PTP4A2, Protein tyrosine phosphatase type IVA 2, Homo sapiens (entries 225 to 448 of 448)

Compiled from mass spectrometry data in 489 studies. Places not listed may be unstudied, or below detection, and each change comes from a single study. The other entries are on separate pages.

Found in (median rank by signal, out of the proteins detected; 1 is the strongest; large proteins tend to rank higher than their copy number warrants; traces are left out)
  MV4-11 cells; #3400 of 6700 (4 studies, 2100 to 4300)
  liver; #3400 of 6600 (4 studies, 2000 to 4000)
  MOLM-13 cells; #3600 of 7600 (2 studies, 3200 to 4100)
  Caco-2 cells (Homo sapiens with Severe acute respiratory syndrome coronavirus 2); #2900 of 4900 (1 study)
  KGN cells; #2700 of 4100 (1 study)
  UM-UC-3 cells; #3000 of 5200 (1 study)
  22Rv1 cells; #3000 of 5200 (3 studies, 1900 to 3300)
  TT cells; #3800 of 8100 (1 study)
  PL-21 cells; #3200 of 5700 (1 study)
  HFFF2 cells; #3400 of 6700 (1 study)
  enteroids; #3300 of 6300 (1 study)
  A549 cells (Homo sapiens with Influenza A virus); #3500 of 7100 (4 studies, 2800 to 5700)
  HL-60 cells; #3100 of 5500 (2 studies, 3000 to 3300)
  keratinocytes; #2800 of 4300 (1 study)
  U-937 cells; #3400 of 6400 (3 studies, 3100 to 4500)
  MM.1S cells; #3300 of 5900 (5 studies, 2600 to 3900)
  double-positive cells; #3200 of 5800 (1 study)
  PSN1 cells; #4000 of 8900 (1 study)
  OCI-AML3 cells; #3300 of 6000 (1 study)
  BJ-5ta cells; #3400 of 6400 (1 study)
  iPSC-derived cardiomyocytes; #4000 of 8800 (2 studies, 3800 to 4200)
  BE(2)-C cells; #3700 of 7400 (1 study)
  143B cells; #2900 of 4500 (1 study)
  NB4 cells; #3000 of 4900 (2 studies, 2500 to 3500)
  Hs 578T cells; #3300 of 5800 (1 study)
  trophectoderm-like cells; #4000 of 8600 (1 study)
  D283 Med cells; #4300 of 9600 (1 study)
  cancer cell lines; #3700 of 7300 (1 study)
  HUVEC-CS cells; #3400 of 5900 (1 study)
  neurons; #3300 of 5800 (1 study)
  HaCaT cells; #4000 of 8400 (3 studies, 3500 to 4600)
  T-REx-293 cells; #4100 of 8900 (1 study)
  peripheral blood leukemia cells; #3300 of 5800 (1 study)
  cholangiocytes; #3800 of 7500 (1 study)
  RS4;11 cells; #3400 of 5800 (1 study)
  THP-1 cells; #3500 of 6100 (6 studies, 1800 to 4200)
  esophagus; #3400 of 6000 (1 study)
  293T cells; #3300 of 5400 (2 studies, 1900 to 4700)
  synovial membrane; #3700 of 7000 (1 study)
  SK-N-BE(2) cells (Homo sapiens with Human alphaherpesvirus 3); #3400 of 5600 (1 study)
  PNT1A cells; #3300 of 5300 (1 study)
  RC-K8 cells; #4000 of 7800 (1 study)
  articular chondrocytes; #3800 of 7200 (1 study)
  A375 cells; #3600 of 6200 (5 studies, 2800 to 4000)
  pancreatic neuroendocrine neoplasm; #3800 of 7000 (1 study)
  U1 cells (Homo sapiens with Human immunodeficiency virus 1); #3600 of 6400 (1 study)
  cerebral organoids; #3700 of 6600 (2 studies, 3100 to 4200)
  JJN-3 cells; #4200 of 8400 (1 study)
  OCI-AML5 cells; #3500 of 5900 (1 study)
  SET-2 cells; #3500 of 5900 (1 study)
  LS1034 cells; #4000 of 7900 (1 study)
  pancreatic stroma; #3300 of 5300 (1 study)
  skin organoid epidermis; #3900 of 7100 (1 study)
  right atrium; #3300 of 5200 (2 studies, 3200 to 3400)
  THP-1 cells (Homo sapiens with Semliki Forest virus); #3200 of 4900 (1 study)
  entorhinal cortex; #3200 of 4800 (1 study)
  transplanted colon organoids; #3200 of 4700 (1 study)
  UT-7 cells; #3500 of 5900 (1 study)
  SW1990 cells; #3900 of 7000 (1 study)
  proximal tubular epithelial cells; #3700 of 6400 (1 study)
  LPS141 cells; #3900 of 6600 (1 study)
  U251 cells; #3900 of 6600 (2 studies, 3000 to 4800)
  pancreatic cancer cells; #4000 of 7000 (2 studies, 2600 to 5400)
  NCI-H1568 cells; #4100 of 7200 (1 study)
  EOL-1 cells; #3700 of 5900 (1 study)
  ovarian clear cell carcinoma cells; #3800 of 6100 (1 study)
  CD4+ CAR-T cells; #3500 of 5100 (1 study)
  iPSC-derived cardiac cells; #4000 of 6800 (1 study)
  left atrium; #3600 of 5300 (1 study)
  ML-2 cells; #3700 of 5800 (1 study)
  A-498 cells; #3600 of 5300 (2 studies, 2100 to 5100)
  SIG-M5 cells; #3800 of 5800 (1 study)
  astrocytes (Homo sapiens with Human immunodeficiency virus 1 with Severe acute respiratory syndrome coronavirus 2); #3700 of 5600 (1 study)
  astrocytes; #3700 of 5600 (1 study)
  bone marrow mesenchymal stem cells; #4200 of 7100 (1 study)
  cardiac organoids; #4100 of 6600 (1 study)
  NALM-6 cells; #4600 of 8100 (1 study)
  NCI-H660 cells; #4900 of 9500 (1 study)
  iPSC-derived retinal pigment epithelium; #4400 of 7600 (1 study)
  intestinal organoid monolayers (Homo sapiens with microbial community); #4000 of 6300 (1 study)
  OCI-AML2 cells; #4000 of 6100 (1 study)
  astrocytes (Homo sapiens with Severe acute respiratory syndrome coronavirus 2); #3800 of 5600 (1 study)
  KYSE-270 cells; #4600 of 8300 (1 study)
  jejunal mucosa; #4100 of 6400 (1 study)
  tumor pericytes; #3800 of 5600 (1 study)
  1321N1 cells; #5400 of 11000 (1 study)
  kidney cortex; #4100 of 6200 (1 study)
  head and neck squamous cell carcinoma tumor; #4900 of 9200 (1 study)
  OV231 cells; #4400 of 7200 (1 study)
  LS180 cells; #5400 of 11000 (1 study)
  HAP1 cells; #4400 of 7100 (5 studies, 3100 to 4800)
  kidney tubulointerstitium; #4300 of 6800 (1 study)
  HFFF2 cells (Homo sapiens with Human betaherpesvirus 5); #4300 of 6800 (1 study)
  osteosarcoma cells; #4500 of 7100 (1 study)
  umbilical vein endothelial cells; #4100 of 5900 (2 studies, 3700 to 4500)
  CD8+ CAR-T cells; #4300 of 6400 (1 study)
  WM239A cells; #4500 of 7200 (1 study)
  NCI-H2030 cells; #4800 of 7900 (1 study)
  giant cell tumor of bone cells; #4500 of 7000 (1 study)
  HaCaT cells (Homo sapiens with Human alphaherpesvirus 1); #4400 of 6600 (1 study)
  DAOY cells; #4500 of 7000 (1 study)
  SK-MEL-2 cells; #4400 of 6600 (1 study)
  PEO1 cells; #4300 of 6300 (1 study)
  iPSC-derived dopaminergic neurons; #5100 of 8800 (1 study)
  293T cells (Homo sapiens with Severe acute respiratory syndrome coronavirus 2); #4700 of 7600 (1 study)
  Ishikawa cells; #4500 of 6800 (1 study)
  LM2 cells; #4700 of 7400 (1 study)
  melanoma; #4700 of 7400 (2 studies, 4600 to 4800)
  cardiac endothelial cells; #5100 of 8400 (1 study)
  OV81.2 cells; #4700 of 7200 (1 study)
  Flp-In 293 cells; #4900 of 7700 (1 study)
  1BR3-hTERT cells; #4800 of 7400 (1 study)
  colorectal tumor; #4700 of 7000 (2 studies, 2600 to 6900)
  iPSC-derived neural cells; #5200 of 8300 (1 study)
  kidney endothelial cells; #5400 of 8500 (1 study)
  Huh7 cells; #5500 of 9000 (4 studies, 3800 to 5800)
  brain endothelial cells; #5400 of 8500 (1 study)
  blood outgrowth endothelial cells; #5300 of 8300 (1 study)
  cultured cancer cells; #5400 of 8300 (1 study)
  liver endothelial cells; #5400 of 8400 (1 study)
  Huh7 cells (Homo sapiens with Severe acute respiratory syndrome coronavirus 2); #5300 of 7600 (1 study)
  lung endothelial cells; #5600 of 8500 (1 study)
  aortic endothelial cells; #5600 of 8600 (1 study)
  ARPE-19 cells; #5600 of 8300 (1 study)
  HEK293 Flp-In cells; #5700 of 8400 (1 study)
  Merkel cell carcinoma xenograft tumor (Homo sapiens with Mus musculus); #6600 of 11000 (1 study)

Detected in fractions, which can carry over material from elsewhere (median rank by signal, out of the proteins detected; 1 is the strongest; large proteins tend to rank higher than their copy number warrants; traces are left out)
  IMR-90 cells, soluble fraction; #180 of 7100 (1 study)
  ARPE-19 cells, extracellular vesicles; #270 of 1700 (1 study)
  ARPE-19 cells, early endosomes; #390 of 2600 (1 study)
  IMR-5 cells, plasma membrane; #700 of 4500 (1 study)
  SH-SY5Y cells, plasma membrane; #720 of 4600 (1 study)
  LAPC-4 cells, extracellular vesicles; #850 of 5600 (1 study)
  PANC-1 cells, extracellular vesicles; #570 of 2500 (1 study)
  SHEP21N cells, membranes; #680 of 3200 (1 study)
  NBL-S cells, plasma membrane; #850 of 4800 (1 study)
  NGP cells, plasma membrane; #970 of 5500 (1 study)
  ascites, extracellular vesicles; #730 of 2900 (1 study)
  amniotic fluid, extracellular vesicles; #900 of 3400 (1 study)
  HEK293T cells, extracellular vesicles; #1000 of 4200 (1 study)
  SK-N-AS cells, plasma membrane; #1000 of 4400 (1 study)
  NLF cells, plasma membrane; #1000 of 4300 (1 study)
  Kelly cells, plasma membrane; #960 of 3400 (1 study)
  IMR-90 cells, insoluble fraction; #1400 of 7300 (1 study)
  NB-EBC1 cells, plasma membrane; #1200 of 5000 (1 study)
  Jurkat cells, extracellular vesicles; #1200 of 4600 (1 study)
  neuroblastoma xenograft, plasma membrane; #1300 of 4300 (1 study)

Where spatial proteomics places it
  cytosol, including cytoskeleton; HCC827 cells, NCI-H322 cells
  plasma membrane; U2OS cells, HEK293 cells
  endoplasmic reticulum (UniProt gives cell membrane and early endosome); A549 cells

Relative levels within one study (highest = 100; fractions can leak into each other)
  T47D cells 100, HCC1419 cells 85, MDA-MB-157 cells 82, MCF7 cells 72, down to HCC38 cells 49
  foreskin fibroblasts 100, embryoid bodies 74, induced pluripotent stem cells 53
  SD-1 cells 100, ME-1 cells 84, MM6 cells 69, KG-1 cells 66, down to MOLM-13 cells 28
  KARPAS-45 cells 100, ALL-SIL cells 84, BE-13 cells 79, P12-ICHIKAWA cells 72, down to KOPN-8 cells 18
  SU.86.86 cells 100, COR-L24 cells 89, TT cells 84, KYSE-270 cells 46
  Jurkat cells 100, HEK293T cells 89, SK-N-AS cells 70, CAL-33 cells 48
  adipocytes 100, white adipose tissue 49, stromal vascular fraction 31
  K562 cells 100, LPS141 cells 90, SK-MEL-2 cells 47, Jurkat cells 46, down to NCI-H2030 cells 9
  HPAC cells 100, PANC-1 cells 59, SW1990 cells 54, AsPC-1 cells 26, down to MIA PaCa-2 cells 15
  GIN28 cells membranes 100, GIN8 cells membranes 76, GIN31 cells membranes 64, astrocytes membranes 40

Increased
  osteogenic induction for 14 days vs growth medium (day 0), mock control cells — human ASC/TERT1 adipose-derived mesenchymal stem cells carrying an empty vector — 2x (n=3)
  osteogenic induction for 14 days vs growth medium (day 0), control shRNA cells — human ASC/TERT1 adipose-derived mesenchymal stem cells carrying a control shRNA vector — 2.8x (n=3)
  EBV infection (7 days) vs uninfected — primary B cells isolated from human peripheral blood and cultured — 1.6x (n=3)
  EBV infection (14 days) vs uninfected — primary B cells isolated from human peripheral blood and cultured — 1.9x (n=3)
  triple-negative breast tumor vs matched adjacent non-tumor tissue — surgically resected breast tissue from patients with triple-negative breast cancer — 1.9x (n=9)
  ancestral SARS-CoV-2 (3 days) vs not infected — human Calu-3 lung adenocarcinoma cells — 2x (n=3)
  alpha variant SARS-CoV-2 (3 days) vs not infected — human Calu-3 lung adenocarcinoma cells — 1.9x (n=3)
  1% O2 vs 20% O2 for 7 days — primary human coronary artery endothelial cells cultured for 7 days — 1.9x (n=5)
  cortical organoids (BrainPhys medium) vs undifferentiated iPSCs — 10-week cortical organoids differentiated from human induced pluripotent stem cells vs human induced pluripotent stem cells (UCLiOO017-A-1 line) — 2.1x (n=3)
  embryoid bodies vs iPSCs — embryoid bodies differentiated from human hi12 iPSCs vs human hi12 induced pluripotent stem cells — 1.3x (n=3)
  YRDC knockdown vs control knockdown, both in high threonine medium — human GSC456 glioblastoma stem cells — 1.4x (n=4)
  HNF4A DNA-binding domain deletion vs wild type, at day 16 — immature hepatocytes (day 16 of differentiation) derived from human embryonic stem cells — 1.8x (n=4)
  day 7 of neuronal induction vs undifferentiated iPSCs — human iPSC-derived cells carrying doxycycline-inducible NGN2, cultured feeder-free — 1.6x (n=3)
  day 14 of neuronal induction vs undifferentiated iPSCs — human iPSC-derived cells carrying doxycycline-inducible NGN2, cultured feeder-free — 2.1x (n=3)
  day 10 of neuronal differentiation vs undifferentiated iPSCs — human KOLF2.1J iPSCs differentiated into neurons in culture — 1.6x (n=5)
  day 14 of neuronal differentiation vs undifferentiated iPSCs — human KOLF2.1J iPSCs differentiated into neurons in culture — 1.9x (n=5)
  day 21 of neuronal differentiation vs undifferentiated iPSCs — human KOLF2.1J iPSCs differentiated into neurons in culture — 2x (n=5)
  day 28 of neuronal differentiation vs undifferentiated iPSCs — human KOLF2.1J iPSCs differentiated into neurons in culture — 2.1x (n=5)
  day 4 of differentiation vs day 0 iPSCs — human Ff-I01 iPSCs differentiated into hepatocyte-like cells in 2D culture — 1.3x (n=2)
  day 13 of differentiation vs day 0 iPSCs — human Ff-I01 iPSCs differentiated into hepatocyte-like cells in 2D culture — 1.6x (n=3)
  day 17 of differentiation vs day 0 iPSCs — human Ff-I01 iPSCs differentiated into hepatocyte-like cells in 2D culture — 2.1x (n=2)
  day 21 of differentiation vs day 0 iPSCs — human Ff-I01 iPSCs differentiated into hepatocyte-like cells in 2D culture — 1.8x (n=3)
  pitavastatin plus GGPP vs pitavastatin alone, in BRAF-inhibitor resistant cells — human K029A melanoma cells — 1.3x (n=3)
  10 nM R1881 vs ethanol vehicle — human LNCaP cells grown in charcoal-stripped serum medium — 1.6x (n=3)
  formalin-fixed paraffin-embedded vs fresh frozen preservation — WHO grade I meningioma tumour tissue from patients — 1.6x (n=8)
  PMA (96 h) vs untreated — human MO3.13 oligodendroglial cell line — 1.7x (n=3)
  BCL2 inhibitor (72 h) vs DMSO — human high-grade serous ovarian cancer cells — 2.1x (n=3)
  PC3 prostate cancer cells vs benign RWPE-1 cells, both in MEM — human PC3 prostate cancer cells vs human RWPE-1 benign prostate epithelial cells — 2.6x (n=3)
  retinoic acid in 10% FBS for 6 days vs undifferentiated — human SH-SY5Y neuroblastoma cells — 2x (n=3)
  2% DMSO vs N2B27 medium without DMSO — human naive pluripotent stem cells differentiated in 2D culture toward trophectoderm — 1.8x

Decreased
  24 h after induction vs uninduced, both DMSO vehicle — chromatin fraction of human BLaER1 cells — 1.8x (n=3)
  ancestral SARS-CoV-2 (7 days) vs UV-inactivated ancestral virus — human Calu-3 lung adenocarcinoma cells — 1.3x (n=3)
  ancestral SARS-CoV-2 (7 days) vs not infected — human Calu-3 lung adenocarcinoma cells — 1.3x (n=3)
  alpha variant SARS-CoV-2 (7 days) vs not infected — human Calu-3 lung adenocarcinoma cells — 1.4x (n=3)
  induced hepatocytes vs iPSCs, both control — induced hepatocytes differentiated from human iPSCs in culture vs human induced pluripotent stem cells — quantified only in iPSC control (n=5)
  chronic BRAF-inhibitor resistant vs parental, both DMSO-treated — human K029A melanoma cells — 1.5x (n=3)
  CDS2 knockout vs control sgRNA — human K562 leukemia cells — 2.7x (n=4)
  differentiation day 1 (24 h) vs proliferating myoblasts (day -1) — immortalized human KM155C25 skeletal muscle satellite cells — 1.4x (n=3)
  differentiation day 2 (48 h) vs proliferating myoblasts (day -1) — immortalized human KM155C25 skeletal muscle satellite cells — 1.4x (n=3)
  differentiation day 3 (72 h) vs proliferating myoblasts (day -1) — immortalized human KM155C25 skeletal muscle satellite cells — 1.4x (n=3)
  differentiation day 4 (96 h) vs proliferating myoblasts (day -1) — immortalized human KM155C25 skeletal muscle satellite cells — 1.4x (n=3)
  LNCaP prostate cancer cells vs benign RWPE-1 cells, both in MEM — human LNCaP prostate cancer cells vs human RWPE-1 benign prostate epithelial cells — quantified only in RWPE-1 MEM (n=3)
  FGF4 (24 h) vs control — human MCF-7 breast cancer cells — 1.6x (n=3)
  talazoparib (50 nM, 48 h) vs DMSO — human MEL202 uveal melanoma cells with SF3B1 R625G mutation — 1.4x (n=3)
  CAF-induced MDSC vs immature dendritic cells — monocyte-derived myeloid cells from healthy human blood donors — 1.8x (n=3)
  500 nM brequinar (7 days) vs DMSO — human PaTu-8902 pancreatic cancer cells — 1.4x (n=3)
  5 uM brequinar (7 days) vs DMSO — human PaTu-8902 pancreatic cancer cells — 1.7x (n=3)
  day 18 vs day 0 of neuronal induction, 3D culture — human ReNcell neural stem cells differentiated into neurons — 1.5x (n=2)
  chronic vs acute stimulation at day 6 — in vitro stimulated primary human T cells — 5.6x (n=3)
  chronic vs acute stimulation at day 8 — in vitro stimulated primary human T cells — 2.6x (n=3)
  DYRK1A knockdown (doxycycline 72 h) vs same cells without doxycycline — human U251 glioblastoma cells carrying doxycycline-inducible shRNA — 1.6x (n=3)
  temozolomide for 6 days vs untreated — human U251 glioblastoma cells under continuous temozolomide treatment — 2.1x (n=5)

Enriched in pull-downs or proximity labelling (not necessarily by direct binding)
  farnesyl-azide labeled pull-down vs unlabeled control — farnesyl-azide pull-downs from human NCI-H727 lung cancer cells — 3.9x (n=3)

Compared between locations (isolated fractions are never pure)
  primary adipocytes vs stromal vascular fraction — Homo sapiens — 3x higher (n=7)
  nucleus vs cytosol, resting cells — Homo sapiens CD4+ T cells — 2.7x lower (n=3)
  membrane/organelle fraction vs cytosol, resting cells — Homo sapiens CD4+ T cells — 1.5x lower (n=3)
  cultured fibroblasts vs cultured keratinocytes — Homo sapiens — 7x higher (n=5)
  fibroblasts vs iPSCs — Homo sapiens — 1.9x higher (n=3)
  HT-29 cells vs iPSCs — Homo sapiens — 1.9x higher (n=3)
  hSYN1::dTomato+ neurons vs SOX2::EGFP+ progenitors at day 40 — Homo sapiens — 1.5x lower (n=3)
  small extracellular vesicles vs cell lysate — human SW480 colorectal cancer cells — 3.2x higher (n=3)
  small extracellular vesicles vs cell lysate — human SW620 colorectal cancer cells — 3x higher (n=3)
  large extracellular vesicles vs cell lysate — human SW620 colorectal cancer cells — 2.5x higher (n=3)
  fibroblast-like synoviocytes vs mesenchymal stromal cells — Homo sapiens — 1.8x higher (n=5)
  whole adipose tissue vs stromal vascular fraction — Homo sapiens — 1.6x higher (n=7)